## TG 52:2

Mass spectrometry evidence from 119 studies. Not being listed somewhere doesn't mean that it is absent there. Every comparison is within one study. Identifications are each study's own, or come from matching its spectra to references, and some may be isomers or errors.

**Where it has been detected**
* blood plasma (Homo sapiens) | 19 studies
* liver (Mus musculus) | 10 studies
* blood plasma (Mus musculus) | 8 studies
* blood serum (Homo sapiens) | 6 studies
* feces (Homo sapiens) | 4 studies
* blood plasma (Rattus norvegicus) | 4 studies
* sciatic nerve (Mus musculus) | 3 studies
* breast cancer cell lines (Homo sapiens) | 2 studies
* kidney cancer cell lines (Homo sapiens) | 2 studies
* liver cancer cell lines (Homo sapiens) | 2 studies
* prostate cancer cell lines (Homo sapiens) | 2 studies
* stomach cancer cell lines (Homo sapiens) | 2 studies
* thyroid cancer cells (Homo sapiens) | 2 studies
* urinary tract cancer cells (Homo sapiens) | 2 studies
* urine (Homo sapiens) | 2 studies
* Huh-7 Lok cells (Homo sapiens) | 2 studies
* subcutaneous adipose tissue (Homo sapiens) | 2 studies
* liver (Homo sapiens) | 2 studies
* heart (Mus musculus) | 2 studies
* cecal contents (Mus musculus) | 2 studies
* peritoneal macrophages (Mus musculus) | 2 studies
* bone marrow-derived macrophages (Mus musculus) | 2 studies
* kidney (Mus musculus) | 2 studies
* retina (Mus musculus) | 2 studies
* skeletal muscle (Mus musculus) | 2 studies
* cerebral cortex (Mus musculus) | 2 studies
* lung airways (Mus musculus) | 2 studies
* liver (Rattus norvegicus) | 2 studies
* feces (microbial community with Homo sapiens) | 2 studies
* eggs (Aedes albopictus) | 1 study
* bulb (Allium sativum) | 1 study
* blood plasma (Bos taurus) | 1 study
* follicular fluid (Bos taurus) | 1 study
* duodenum (Canis lupus familiaris) | 1 study
* ileum (Canis lupus familiaris) | 1 study
* blood plasma (Canis lupus familiaris) | 1 study
* head (Drosophila melanogaster) | 1 study
* autonomic ganglia cancer cell lines (Homo sapiens) | 1 study
* biliary tract cancer cell lines (Homo sapiens) | 1 study
* bone cancer cell lines (Homo sapiens) | 1 study
* central nervous system cancer cell lines (Homo sapiens) | 1 study
* endometrium cancer cell lines (Homo sapiens) | 1 study
* haematopoietic and lymphoid cancer cell lines (Homo sapiens) | 1 study
* large intestine cancer cell lines (Homo sapiens) | 1 study
* lung cancer cell lines (Homo sapiens) | 1 study
* esophagus cancer cell lines (Homo sapiens) | 1 study
* ovary cancer cell lines (Homo sapiens) | 1 study
* pancreas cancer cell lines (Homo sapiens) | 1 study
* pleura cancer cell lines (Homo sapiens) | 1 study
* salivary gland cancer cell lines (Homo sapiens) | 1 study
* skin cancer cell lines (Homo sapiens) | 1 study
* soft tissue cancer cell lines (Homo sapiens) | 1 study
* upper aerodigestive tract cancer cell lines (Homo sapiens) | 1 study
* MDA-MB-468 cells (Homo sapiens) | 1 study
* adipocytes (Homo sapiens) | 1 study
* bronchoalveolar lavage fluid (Homo sapiens) | 1 study
* GSC 8-11 cells (Homo sapiens) | 1 study
* pancreatic cyst fluid (Homo sapiens) | 1 study
* skeletal muscle (Homo sapiens) | 1 study
* muscle (Homo sapiens) | 1 study
* cerebrospinal fluid (Homo sapiens) | 1 study
* AML cell lines (Homo sapiens) | 1 study
* B-cell ALL cell lines (Homo sapiens) | 1 study
* B-cell lymphoma cell lines (Homo sapiens) | 1 study
* CML cell lines (Homo sapiens) | 1 study
* Ewing sarcoma cell lines (Homo sapiens) | 1 study
* T-cell ALL cell lines (Homo sapiens) | 1 study
* T-cell lymphoma cell lines (Homo sapiens) | 1 study
* bile duct cancer cell lines (Homo sapiens) | 1 study
* chondrosarcoma cell lines (Homo sapiens) | 1 study
* colorectal cancer cell lines (Homo sapiens) | 1 study
* endometrial cancer cell lines (Homo sapiens) | 1 study
* esophageal cancer cell lines (Homo sapiens) | 1 study
* giant cell tumor cells (Homo sapiens) | 1 study
* glioma cells (Homo sapiens) | 1 study
* other leukemia cell lines (Homo sapiens) | 1 study
* NSCLC cell lines (Homo sapiens) | 1 study
* small cell lung cancer cells (Homo sapiens) | 1 study
* Burkitt lymphoma cell lines (Homo sapiens) | 1 study
* diffuse large B-cell lymphoma cell lines (Homo sapiens) | 1 study
* Hodgkin lymphoma cell lines (Homo sapiens) | 1 study
* medulloblastoma cell lines (Homo sapiens) | 1 study
* melanoma cell lines (Homo sapiens) | 1 study
* mesothelioma cell lines (Homo sapiens) | 1 study
* multiple myeloma cells (Homo sapiens) | 1 study
* neuroblastoma cell lines (Homo sapiens) | 1 study
* osteosarcoma cell lines (Homo sapiens) | 1 study
* ovarian cancer cell lines (Homo sapiens) | 1 study
* pancreatic cancer cell lines (Homo sapiens) | 1 study
* soft tissue sarcoma cells (Homo sapiens) | 1 study
* upper aerodigestive cancer cells (Homo sapiens) | 1 study
* K562 cells (Homo sapiens) | 1 study
* tongue (Homo sapiens) | 1 study
* BT-549 cells (Homo sapiens) | 1 study
* CD4+ T cells (Homo sapiens) | 1 study
* breast milk (Homo sapiens) | 1 study
* visceral adipose tissue (Homo sapiens) | 1 study
* prostate (Homo sapiens) | 1 study
* 22Rv1 cells (Homo sapiens) | 1 study
* BE(2) cells (Homo sapiens) | 1 study
* CHLA-122 cells (Homo sapiens) | 1 study
* CHLA-15 cells (Homo sapiens) | 1 study
* hepatocytes (Homo sapiens) | 1 study
* HCT116 cells (Homo sapiens) | 1 study
* brain organoids (Homo sapiens) | 1 study
* intestinal lumen (Homo sapiens) | 1 study
* stool (Homo sapiens) | 1 study
* HEK293T cells (Homo sapiens) | 1 study
* thyroid (Homo sapiens) | 1 study
* hippocampus (Homo sapiens) | 1 study
* aortic valve (Homo sapiens) | 1 study
* frontal cortex (Homo sapiens) | 1 study
* Hep3B cells (Homo sapiens) | 1 study
* A549 cells (Homo sapiens) | 1 study
* juvenile whole animal (Metacarcinus magister) | 1 study
* proximal small intestine (Mus musculus) | 1 study
* distal small intestine (Mus musculus) | 1 study
* dorsal root ganglion (Mus musculus) | 1 study
* macrophages (Mus musculus) | 1 study
* epididymal adipose tissue (Mus musculus) | 1 study
* cecum (Mus musculus) | 1 study
* cecum (Mus musculus with Bacteroides thetaiotaomicron) | 1 study
* blood serum (Mus musculus) | 1 study
* inguinal adipose tissue (Mus musculus) | 1 study
* perigonadal adipose tissue (Mus musculus) | 1 study
* heart ventricle (Mus musculus) | 1 study
* MC38 tumor (Mus musculus) | 1 study
* visceral adipose tissue (Mus musculus) | 1 study
* feces (Mus musculus) | 1 study
* CD4+ T cells (Mus musculus) | 1 study
* portal vein plasma (Mus musculus) | 1 study
* supraspinatus muscle (Rattus norvegicus) | 1 study
* distal colon (Rattus norvegicus) | 1 study
* colon (Rattus norvegicus) | 1 study
* intestinal neoplasm (Rattus norvegicus) | 1 study
* gastrocnemius muscle (Rattus norvegicus) | 1 study
* heart (Rattus norvegicus) | 1 study
* kidney (Rattus norvegicus) | 1 study
* lung (Rattus norvegicus) | 1 study
* fruit (Solanum lycopersicum) | 1 study

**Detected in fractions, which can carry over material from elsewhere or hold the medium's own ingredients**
* culture medium (Homo sapiens) | 2 studies
* corpus luteum, lipid droplets (Bos taurus) | 1 study
* blood plasma, HDL (Homo sapiens) | 1 study
* skeletal muscle, mitochondria (Homo sapiens) | 1 study
* frontal cortex, extracellular vesicles (Homo sapiens) | 1 study
* culture medium (Mus musculus) | 1 study
* kidney cortex, mitochondria (Rattus norvegicus) | 1 study
* cultured cells, culture medium (Veillonella parvula) | 1 study

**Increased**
* NASH vs normal liver histology — blood plasma from adult patients undergoing surgery — 1.9× (n=20)
* streptozotocin-induced diabetes (16 weeks) vs non-diabetic vehicle — blood plasma of adult male FVB/NJ mice — 2.1× (n=6)
* PTEN and TP53 knockout vs wild type, both 1 month old — human iPSC-derived brain organoids — 2.4× (n=5)
* PTEN, TP53, CDKN2A and CDKN2B knockout vs wild type, both 1 month old — human iPSC-derived brain organoids — 2.3× (n=5)
* PTEN and TP53 knockout vs wild type, both 4 months old — human iPSC-derived brain organoids — 3.7× (n=5)
* PTEN, TP53, CDKN2A and CDKN2B knockout vs wild type, both 4 months old — human iPSC-derived brain organoids — 2.9× (n=5)
* hepatocyte-conditioned medium vs fresh medium — culture medium (glucose-free DMEM with 10 mM fructose and 10% dialyzed FBS) conditioned by primary hepatocytes from C57BL/6 mice vs fresh culture medium (glucose-free DMEM with 10 mM fructose and 10% dialyzed FBS) with no cells — 2.3× (n=3)
* vegan diet vs omnivore diet — stool of healthy adult volunteers — 2.4× (n=8)
* outer layer of 3D spheroid vs 2D monolayer — human HCT 116 colon carcinoma cells — 2.7× (n=4)
* neuronal human alpha-synuclein expression vs control — heads of adult Drosophila melanogaster — 1.5× (n=3)
* infarct region 3 h after ischemia/reperfusion vs sham control — left ventricle heart tissue of mice — 10× (n=6)
* infarct region 24 h after ischemia/reperfusion vs sham control — left ventricle heart tissue of mice — 2.7× (n=6)
* border region 3 h after ischemia/reperfusion vs sham control — left ventricle heart tissue of mice — 6.3× (n=6)
* fatty acid-enriched medium vs untreated — cultured primary human hepatocytes — 2.7× (n=4)
* 1000 nM methotrexate (24 h) vs vehicle — human K562 cells — 1.8× (n=10)
* PFOA vs vehicle — liver of female humanized PPARa mice — 2.7× (n=6)
* PFOA vs vehicle — liver of male humanized PPARa mice — 5.1× (n=5)
* high-fat diet for offspring vs control diet, mothers on control diet — liver of adult male C57BL/6 mice — 2.7× (n=5)
* maternal high-fat diet vs maternal control diet, offspring on control diet — liver of adult male C57BL/6 mice — 4.7× (n=5)
* high-fat diet for mother and offspring vs control diet for both — liver of adult male C57BL/6 mice — 9.8× (n=4)
* 60 days after rotator cuff tear vs before tear — left supraspinatus muscle of rats — 1.8× (n=5)
* high fat diet vs control diet — visceral adipose tissue of C57BL/6 mice bearing MC38 tumors — 3.1× (n=5)

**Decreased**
* resistant starch diet vs control starch diet — blood plasma of rats — 2× (n=7)
* eleostearic acid (25 µM, 8 h) vs vehicle, both with non-targeting siRNA — human BT-549 breast cancer cells — 1.6× (n=3)
* eleostearic acid (25 µM, 8 h) vs vehicle, both with ACSL1 siRNA — human BT-549 breast cancer cells — 1.5× (n=3)
* exclusive enteral nutrition diet vs omnivore diet — stool of healthy adult volunteers — 2.4× (n=10)
* alkylglycerol diet vs standard chow, in dilated cardiomyopathy — ventricles of 26-week-old female mice — 2.5× (n=7)
* alkylglycerol diet vs standard chow, in non-transgenic mice — ventricles of 26-week-old female mice — 2.8× (n=11)
* alkylglycerol diet vs standard chow, in dilated cardiomyopathy — ventricles of 26-week-old male mice — 2.5× (n=8)
* alkylglycerol diet vs standard chow, in non-transgenic mice — ventricles of 26-week-old male mice — 1.7× (n=7)

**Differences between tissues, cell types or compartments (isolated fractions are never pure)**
* liver vs pancreas cancer cell lines — Homo sapiens — 2.1× higher (n=25)